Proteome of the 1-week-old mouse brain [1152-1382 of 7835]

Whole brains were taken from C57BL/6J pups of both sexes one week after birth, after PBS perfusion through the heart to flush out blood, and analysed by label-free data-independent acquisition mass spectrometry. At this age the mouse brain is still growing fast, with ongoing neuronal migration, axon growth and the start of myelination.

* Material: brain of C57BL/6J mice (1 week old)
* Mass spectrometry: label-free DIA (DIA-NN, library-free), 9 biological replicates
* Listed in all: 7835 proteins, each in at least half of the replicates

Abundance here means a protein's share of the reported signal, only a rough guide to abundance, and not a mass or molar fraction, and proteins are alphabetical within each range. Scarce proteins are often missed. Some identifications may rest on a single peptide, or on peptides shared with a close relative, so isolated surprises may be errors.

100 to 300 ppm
RIKEN cDNA 2210010C04 gene (2210010C04Rik); ATP-binding cassette sub-family D member 3 (Abcd3); ATP-binding cassette sub-family E member 1 (Abce1); Abl interactor 1 (Abi1); 3-ketoacyl-CoA thiolase, mitochondrial (Acaa2); Cytoplasmic aconitate hydratase (Aco1); ArfGAP with dual PH domains 1 (Adap1); Gamma-adducin (Add3); Adenosine kinase (Adk); Proteasomal ubiquitin receptor ADRM1 (Adrm1); AHNAK nucleoprotein (desmoyokin) (Ahnak); GTP:AMP phosphotransferase AK3, mitochondrial (Ak3); Fructose-bisphosphate aldolase (Aldoart2); Amphiphysin (Amph).
Amyloid-beta A4 precursor protein-binding family A member 1 (Apba1); MICOS complex subunit Mic26 (Apoo); DCC-interacting protein 13-alpha (Appl1); Actin-related protein 2/3 complex subunit 5-like protein (Arpc5l); cAMP-regulated phosphoprotein 19 (Arpp19); Atlastin-1 (Atl1); Potassium-transporting ATPase alpha chain 2 (Atp12a); V-type proton ATPase subunit G 1 (Atp6v1g1); Bcl-2-associated transcription factor 1 (Bclaf1); BolA-like protein 2 (Bola2); 3'(2'),5'-bisphosphate nucleotidase 1 (Bpnt1); Protein BRICK1 (Brk1); eIF5-mimic protein 1 (Bzw2); Carbonic anhydrase 2 (Ca2).
Calcium-dependent secretion activator 1 (Cadps); Calcium/calmodulin-dependent protein kinase type IV (Camk4); Calpain-2 catalytic subunit (Capn2); Calpain small subunit 1 (Capns1); F-actin-capping protein subunit alpha-1 (Capza1); Cell cycle and apoptosis regulator protein 2 (Ccar2); Coiled-coil domain-containing protein 71 (Ccdc71); Hsp90 co-chaperone Cdc37 (Cdc37); Cadherin-13 (Cdh13); Centromere-associated protein E (Cenpe); Centromere protein V (Cenpv); CLIP-associating protein 1 (Clasp1); Chloride intracellular channel protein 1 (Clic1); Putative lipid scramblase CLPTM1 (Clptm1).
2',3'-cyclic-nucleotide 3'-phosphodiesterase (Cnp); Coatomer subunit beta (Copb1); Coatomer subunit gamma-1 (Copg1); COP9 signalosome complex subunit 2 (Cops2); COP9 signalosome complex subunit 3 (Cops3); COP9 signalosome complex subunit 4 (Cops4); COP9 signalosome complex subunit 6 (Cops6); Copine-6 (Cpne6); Cleavage and polyadenylation specificity factor subunit 6 (Cpsf6); Adapter molecule crk (Crk); Crk-like protein (Crkl); Cold shock domain-containing protein E1 (Csde1); Chondroitin sulfate proteoglycan 5 (Cspg5); Catenin alpha-2 (Ctnna2).
Protein CutA (Cuta); Cytochrome b5 (Cyb5a); Dephospho-CoA kinase domain-containing protein (Dcakd); Serine/threonine-protein kinase DCLK2 (Dclk2); Dematin (Dmtn); Dolichol-phosphate mannosyltransferase subunit 1 (Dpm1); Developmentally-regulated GTP-binding protein 2 (Drg2); D-aminoacyl-tRNA deacylase 1 (Dtd1); Cytoplasmic dynein 1 light intermediate chain 2 (Dync1li2); Dynein light chain Tctex-type 1 (Dynlt1); Eukaryotic translation initiation factor 3 subunit D (Eif3d); Eukaryotic translation initiation factor 3 subunit F (Eif3f); Eukaryotic translation initiation factor 3 subunit G (Eif3g); Eukaryotic translation initiation factor 3 subunit L (Eif3l).
Eukaryotic translation initiation factor 4 gamma 2 (Eif4g2); Eukaryotic translation initiation factor 6 (Eif6); ELAV-like protein 3 (Elavl3); ELKS/Rab6-interacting/CAST family member 1 (Erc1); ERI1 exoribonuclease 3 (Eri3); Electron transfer flavoprotein subunit beta (Etfb); Ezrin (Ezr); Protein FAM98B (Fam98b); FAT atypical cadherin 1 (Fat1); F-box only protein 41 (Fbxo41); FERM domain-containing protein 4A (Frmd4a); Stalled ribosome sensor GCN1 (Gcn1); Ganglioside-induced differentiation-associated protein 1-like 1 (Gdap1l1); ARF GTPase-activating protein GIT1 (Git1).
GMP synthase [glutamine-hydrolyzing] (Gmps); Guanine nucleotide-binding protein G(I)/G(S)/G(O) subunit gamma-5 (Gng5); Golgi SNAP receptor complex member 1 (Gosr1); Glutamate receptor 2 (Gria2); Metabotropic glutamate receptor 3 (Grm3); H1 histone family, member X (H1f10); Hydroxyacyl-coenzyme A dehydrogenase, mitochondrial (Hadh); Trifunctional enzyme subunit alpha, mitochondrial (Hadha); Hepatocyte growth factor-regulated tyrosine kinase substrate (Hgs); High mobility group protein HMG-I/HMG-Y (Hmga1); Neuron-specific calcium-binding protein hippocalcin (Hpca); Heat shock 70 kDa protein 4L (Hspa4l); E3 ubiquitin-protein ligase HUWE1 (Huwe1); Isopentenyl-diphosphate Delta-isomerase 1 (Idi1).
Importin-7 (Ipo7); Immunity-related GTPase family Q protein (Irgq); LanC-like protein 2 (Lancl2); Leucine carboxyl methyltransferase 1 (Lcmt1); Galectin-1 (Lgals1); Leucine-rich repeat and immunoglobulin-like domain-containing nogo receptor-interacting protein 1 (Lingo1); Prelamin-A/C (Lmna); Lamin-B2 (Lmnb2); U6 snRNA-associated Sm-like protein LSm4 (Lsm4); Putative RNA-binding protein Luc7-like 2 (Luc7l2); Tyrosine-protein kinase Lyn (Lyn); Protein mago nashi homolog (Magoh/Magohb); Mitogen-activated protein kinase 3 (Mapk3); Migration and invasion enhancer 1 (Mien1).
Large ribosomal subunit protein uL11m (Mrpl11); Cytochrome b (Mt-Cyb); Cytochrome c oxidase subunit 1 (Mtco1); C-1-tetrahydrofolate synthase, cytoplasmic (Mthfd1); Myosin-7B (Myh7b); Neurobeachin (Nbea); NADH dehydrogenase [ubiquinone] 1 alpha subcomplex subunit 11 (Ndufa11); NADH dehydrogenase [ubiquinone] 1 alpha subcomplex subunit 5 (Ndufa5); NADH dehydrogenase [ubiquinone] 1 alpha subcomplex subunit 6 (Ndufa6); Acyl carrier protein, mitochondrial (Ndufab1); NADH dehydrogenase [ubiquinone] 1 beta subcomplex subunit 7 (Ndufb7); Na(+)/H(+) exchange regulatory cofactor NHE-RF1 (Nherf1); Protein NipSnap homolog 2 (Nipsnap2); Glycylpeptide N-tetradecanoyltransferase 1 (Nmt1).
NADPH oxidase 3 (Nox3); Neuronal cell adhesion molecule (Nrcam); Nardilysin (Nrdc); Neurexin-2 (Nrxn2); Nuclear pore complex protein Nup85 (Nup85); Obscurin (Obscn); Dynamin-like GTPase OPA1, mitochondrial (Opa1); Serine/threonine-protein kinase OSR1 (Oxsr1); Polyadenylate-binding protein 2 (Pabpn1); Phosphofurin acidic cluster sorting protein 1 (Pacs1); Serine/threonine-protein kinase PAK 2 (Pak2); Protein-L-isoaspartate(D-aspartate) O-methyltransferase (Pcmt1); Proliferating cell nuclear antigen (Pcna); 28 kDa heat- and acid-stable phosphoprotein (Pdap1).
Programmed cell death protein 5 (Pdcd5); ATP-dependent 6-phosphofructokinase, liver type (Pfkl); GPI inositol-deacylase (Pgap1); Phosphatidylinositol-binding clathrin assembly protein (Picalm); Peptidyl-prolyl cis-trans isomerase NIMA-interacting 1 (Pin1); Phosphatidylinositol 4-phosphate 5-kinase type-1 gamma (Pip5k1c); Phospholipid phosphatase-related protein type 1 (Plppr1); NADPH--cytochrome P450 reductase (Por); Protein phosphatase 1A (Ppm1a); cAMP-dependent protein kinase catalytic subunit alpha (Prkaca); Protein kinase C beta type (Prkcb); Protein kinase C epsilon type (Prkce); Ribose-phosphate pyrophosphokinase 1 (Prps1); Prostamide/prostaglandin F synthase (Prxl2b).
Polypyrimidine tract-binding protein 1 (Ptbp1); KH domain-containing RNA-binding protein QKI (Qki); Ras-related protein Rab-3C (Rab3c); RNA-binding protein Raly (Raly); Arginine--tRNA ligase, cytoplasmic (Rars1); RAS guanyl-releasing protein 2 (Rasgrp2); RNA-binding protein 39 (Rbm39); RNA-binding protein 8A (Rbm8a); E3 ubiquitin-protein ligase RNF14 (Rnf14); RuvB-like 2 (Ruvbl2); SAP domain-containing ribonucleoprotein (Sarnp); Septin-2 (Septin2); Neuronal-specific septin-3 (Septin3); Septin-6 (Septin6).
Septin-9 (Septin9); NK13 (Serpinb6b); Serpin H1 (Serpinh1); Splicing factor 3B subunit 1 (Sf3b1); Tyrosine-protein phosphatase non-receptor type substrate 1 (Sirpa); Excitatory amino acid transporter 2 (Slc1a2); Neutral amino acid transporter A (Slc1a4); Tricarboxylate transport protein, mitochondrial (Slc25a1); Vesicular inhibitory amino acid transporter (Slc32a1); Sodium- and chloride-dependent GABA transporter 1 (Slc6a1); Sodium/calcium exchanger 1 (Slc8a1); SWI/SNF-related matrix-associated actin-dependent regulator of chromatin subfamily D member 1 (Smarcd1); Sorting nexin-2 (Snx2); Sperm microtubule associated protein 2-like (Spmap2l).
Sepiapterin reductase (Spr); Spectrin beta chain (Sptbn2); Serine/arginine repetitive matrix protein 2 (Srrm2); Serine/arginine-rich splicing factor 10 (Srsf10); Translocon-associated protein subunit delta (Ssr4); Dolichyl-diphosphooligosaccharide--protein glycosyltransferase subunit STT3A (Stt3a); E3 ubiquitin-protein ligase CHIP (Stub1); Syntaxin-7 (Stx7); Surfeit locus protein 4 (Surf4); Threonine--tRNA ligase 1, cytoplasmic (Tars1); Transferrin receptor protein 1 (Tfrc); Thyroid hormone receptor-associated protein 3 (Thrap3); Mitochondrial import inner membrane translocase subunit Tim10 (Timm10); Mitochondrial import inner membrane translocase subunit Tim13 (Timm13).
Transmembrane emp24 domain-containing protein 9 (Tmed9); Cell cycle control protein 50A (Tmem30a); Thioredoxin-related transmembrane protein 2 (Tmx2); Thioredoxin-related transmembrane protein 4 (Tmx4); Transportin-2 (Tnpo2); DNA topoisomerase 1 (Top1); DNA topoisomerase 2-beta (Top2b); Tubulin polymerization-promoting protein (Tppp); Tripartite motif-containing protein 2 (Trim2); Triple QxxK/R motif-containing protein (Triqk); Twinfilin-2 (Twf2); Thioredoxin reductase 1, cytoplasmic (Txnrd1); SUMO-activating enzyme subunit 2 (Uba2); Ubiquitin-conjugating enzyme E2 Z (Ube2z).
Ubiquitin recognition factor in ER-associated degradation protein 1 (Ufd1); Ubiquitin-fold modifier 1 (Ufm1); Ubiquitin carboxyl-terminal hydrolase 7 (Usp7); Ubiquitin carboxyl-terminal hydrolase 9X (Usp9x); Prefoldin subunit 3 (Vbp1); Versican core protein (Vcan); Vacuolar ATPase assembly integral membrane protein Vma21 (Vma21); Actin-binding protein WASF1 (Wasf1); WW domain-binding protein 2 (Wbp2); WD repeat-containing protein 37 (Wdr37); Methylosome protein WDR77 (Wdr77); Xanthine dehydrogenase/oxidase (Xdh).

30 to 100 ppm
Aldehyde dehydrogenase X, mitochondrial (Aldh1b1); Annexin A6 (Anxa6); Calcium-transporting ATPase type 2C member 1 (Atp2c1); Tyrosine-protein kinase CSK (Csk); Keratin, type II cytoskeletal 7 (Krt7); NmrA-like family domain-containing protein 1 (Nmral1); Programmed cell death protein 6 (Pdcd6); Protein RER1 (Rer1); (E3-independent) E2 ubiquitin-conjugating enzyme UBE2O (Ube2o).